FYCO1, FYVE and coiled-coil domain containing 1, Bos taurus [G3MZW6]

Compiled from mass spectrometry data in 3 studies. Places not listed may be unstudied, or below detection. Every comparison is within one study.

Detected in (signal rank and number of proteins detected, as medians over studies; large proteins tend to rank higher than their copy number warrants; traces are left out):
- kidney [#1300 of 5200 (1 study)]
- MDBK cells [#1800 of 3100 (1 study)]
- MDBK cells (Bos taurus with Caprine alphaherpesvirus 1) [#1800 of 3100 (1 study)]
- testis [#3100 of 4400 (1 study)]